== Tnks1bp1 – Tankyrase 1 binding protein 1, Rattus norvegicus ==

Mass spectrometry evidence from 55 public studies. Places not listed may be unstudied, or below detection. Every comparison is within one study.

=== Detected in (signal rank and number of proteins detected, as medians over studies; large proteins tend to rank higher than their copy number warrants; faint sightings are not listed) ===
  Sertoli cells	no. 530 of 4400 (1 study)
  lung	no. 1000 of 7600 (2 studies, 950 to 1100)
  astrocytes	no. 740 of 3700 (1 study)
  neurointermediate lobe of pituitary	no. 1200 of 7400 (2 studies, 1100 to 1200)
  INS-1 cells	no. 960 of 5000 (1 study)
  medial prefrontal cortex	no. 1000 of 4500 (1 study)
  bone marrow mesenchymal stromal cells	no. 1400 of 7300 (1 study)
  hippocampus	no. 1300 of 4400 (9 studies, middle half 1100 to 1800)
  cardiomyocytes	no. 1300 of 4000 (3 studies, 1100 to 1700)
  submandibular gland	no. 1500 of 4700 (1 study)
  cardiac fibroblasts	no. 1200 of 2800 (1 study)
  heart primordium	no. 1900 of 7200 (1 study)
  INS-1E cells	no. 2500 of 10000 (1 study)
  glomerulus	no. 2000 of 6200 (1 study)
  heart	no. 1900 of 4600 (5 studies, 400 to 2800)
  left atrium	no. 2200 of 5600 (1 study)
  right atrium	no. 2200 of 5700 (1 study)
  liver	no. 1800 of 3600 (6 studies, 770 to 2100)
  frontal cortex	no. 2300 of 5800 (2 studies, 1600 to 2900)
  left ventricle	no. 2200 of 5400 (1 study)
  right ventricle	no. 2300 of 5300 (1 study)
  medial amygdala	no. 2200 of 4500 (1 study)
  R28 cells	no. 2200 of 4200 (1 study)
  spinal cord	no. 2900 of 7100 (1 study)
  trigeminal ganglion	no. 2400 of 4800 (1 study)
  PC12 cells	no. 2200 of 3900 (1 study)
  cerebral cortex	no. 2200 of 3900 (1 study)
  primitive heart tube	no. 3100 of 7100 (1 study)
  skeletal muscle	no. 2200 of 3400 (1 study)
  neocortex	no. 2100 of 3300 (1 study)
  atrial cardiomyocytes	no. 2500 of 4400 (1 study)
  prostate	no. 2500 of 3900 (1 study)
  kidney	no. 3500 of 7300 (3 studies, 2500 to 4100)
  cerebellum molecular layer	no. 3000 of 5100 (1 study)
  brain	no. 2600 of 3900 (3 studies, 2200 to 2700)
  cerebellar white matter	no. 3100 of 4900 (1 study)
  cortical neurons	no. 3000 of 4700 (1 study)
  kidney tubules	no. 3700 of 5900 (1 study)
  cultured neuronal cells	no. 4300 of 6300 (1 study)

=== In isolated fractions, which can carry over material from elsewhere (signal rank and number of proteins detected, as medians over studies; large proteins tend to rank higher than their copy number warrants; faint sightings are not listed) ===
  INS-1E cells, cytoplasm	no. 1800 of 6800 (1 study)
  INS-1E cells, membranes	no. 2200 of 9300 (1 study)
  frontal cortex, synaptosomes	no. 2000 of 6700 (1 study)

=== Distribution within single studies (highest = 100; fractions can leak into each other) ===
  lung 100, skeletal muscle 31, kidney 27, testis 11
  fractions of INS-1E cells: cytoplasm 100, membranes 63, whole 61, nucleus 34

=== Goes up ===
  neonatal rat ventricular myocytes in culture | Tbx18 transduction vs GFP transduction | 1.8× (n=5)

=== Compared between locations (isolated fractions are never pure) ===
  Rattus norvegicus | cardiac fibroblasts vs cardiomyocytes | 1.9× higher (n=3)
  Rattus norvegicus INS-1E cells | nucleus vs total lysate | 1.8× lower (n=3)
  Rattus norvegicus | tubules vs glomeruli, after ex vivo perifusion | 5× lower (n=3)
  Rattus norvegicus | lung vs kidney | 3.4× higher (n=4)
  Rattus norvegicus | testis vs kidney | 2.5× lower (n=4)

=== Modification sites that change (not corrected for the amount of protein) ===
  S1360 phosphorylation (D3ZF26): differentiated rat L6 myotubes | hyperosmotic stress vs untreated | 1.6× higher (n=3)
  S1596 phosphorylation (D3ZF26): differentiated rat L6 myotubes | hyperosmotic stress vs untreated | 1.5× lower (n=3)
  S1597 phosphorylation (D3ZF26): differentiated rat L6 myotubes | hyperosmotic stress vs untreated | 1.5× lower (n=3)
  S533 phosphorylation (D3ZF26): differentiated rat L6 myotubes | hyperosmotic stress vs untreated | 3.7× lower (n=3)
  S757 phosphorylation (D3ZF26): kidney of Wistar rats | cyclosporine A (3 days) vs saline vehicle | 1.4× higher (n=4)
  S757 phosphorylation (D3ZF26): kidney of Wistar rats | cyclosporine A (3 weeks) vs saline vehicle | 1.4× higher (n=4)
  S757 phosphorylation (D3ZF26): differentiated rat L6 myotubes | thapsigargin vs untreated | 2.3× lower (n=4)
  S757 phosphorylation (D3ZF26): differentiated rat L6 myotubes | hyperosmotic stress vs untreated | 1.8× higher (n=3)
  S841 phosphorylation (D3ZF26): differentiated rat L6 myotubes | thapsigargin vs untreated | 2.9× higher (n=4)
  S841 phosphorylation (D3ZF26): differentiated rat L6 myotubes | hyperosmotic stress vs untreated | 5.3× higher (n=3)
  S847 phosphorylation (D3ZF26): differentiated rat L6 myotubes | thapsigargin vs untreated | quantified only in thapsigargin (n=4)
  S883 phosphorylation (D3ZF26): differentiated rat L6 myotubes | DNP vs untreated | 2.7× higher (n=4)